Eggerthella lenta culture metabolites at 48 h versus 6 h in arginine-supplemented Gifu anaerobic medium

Eggerthella lenta, a gut anaerobe, can break down arginine through citrulline to ornithine to gain energy. It was grown in Gifu anaerobic medium with added L-arginine. Whole cultures taken at 6 h and 48 h were compared by hydrophilic-interaction LC-MS.

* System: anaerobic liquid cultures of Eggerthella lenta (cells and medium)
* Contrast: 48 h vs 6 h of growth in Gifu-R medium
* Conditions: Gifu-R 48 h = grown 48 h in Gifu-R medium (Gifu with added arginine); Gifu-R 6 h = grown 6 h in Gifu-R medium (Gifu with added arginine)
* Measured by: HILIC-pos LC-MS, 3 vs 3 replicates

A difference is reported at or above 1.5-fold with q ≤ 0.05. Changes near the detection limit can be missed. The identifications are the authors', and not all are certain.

Of 273 compounds tested, 20 were higher and 25 lower in “Gifu-R 48 h” than in “Gifu-R 6 h”.

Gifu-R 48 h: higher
* Inosine — 4.4×, 3/3 agree
* N-Acetyltryptophan — 4.3×, 3/3 agree
* Arg-Val — 4×, 3/3 agree
* N1,N8-Diacetylspermidine — 3.7×, 3/3 agree
* Citrulline — 3.4×, 3/3 agree
* Ornithine — 3×, 3/3 agree
* Cyclohexylamine — 2.9×, 3/3 agree
* N-Acetylglutamine — 2.7×, 3/3 agree
* Histidine — 2.7×, 3/3 agree
* N-Acetylglutamic acid — 2.6×, 3/3 agree
* 1-Methylguanosine — 2.4×, 3/3 agree
* N-Acetylphenylalanine — 2.3×, 3/3 agree
* Deoxycytidine — 1.9×, 3/3 agree
* N-Acetylmethionine — 1.9×, 3/3 agree
* 2-Methylguanosine — 1.9×, 3/3 agree
* Guanosine — 1.7×, 3/3 agree
* Thiamine — 1.6×, 3/3 agree
* N-Acetylhistidine — 1.5×, 3/3 agree
* Phosphocholine — 1.5×, 3/3 agree
* N1-Acetylspermidine — 1.5×, 3/3 agree

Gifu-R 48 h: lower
* Arginine — 94×, 3/3 agree
* Adenosine — 41×, 3/3 agree
* Val-Arg — 19×, 3/3 agree
* Methionine sulfoxide — 7.6×, 3/3 agree
* Phe-Arg — 6.1×, 3/3 agree
* Gln-Gly — 4.4×, 3/3 agree
* Arginyl-alanine — 3.1×, 3/3 agree
* Arginyl-proline — 2.5×, 3/3 agree
* Thr-Arg — 2.2×, 3/3 agree
* Ala-Phe — 2.1×, 3/3 agree
* Gln-Ala — 2.1×, 3/3 agree
* Ala-Met — 2.1×, 3/3 agree
* Ala-Thr — 2.1×, 3/3 agree
* Ile-Met — 2×, 3/3 agree
* Ser-Asn — 2×, 3/3 agree
* Ser-Gln — 1.9×, 3/3 agree
* Alanyl-lysine — 1.8×, 3/3 agree
* Dethiobiotin — 1.7×, 3/3 agree
* Gly-Arg — 1.6×, 3/3 agree
* Isoleucyl-Alanine — 1.6×, 3/3 agree
* Ala-Ala — 1.6×, 3/3 agree
* Val-Ser — 1.6×, 3/3 agree
* Lys-Val — 1.5×, 3/3 agree
* Val-Ala — 1.5×, 3/3 agree
* Valyl-Methionine — 1.5×, 3/3 agree

Arginine is depleted about 90-fold, and arginine-containing dipeptides such as Val-Arg and Phe-Arg also fall. Citrulline and ornithine rise about threefold. Adenosine drops sharply, while inosine and several N-acetylated amino acids increase.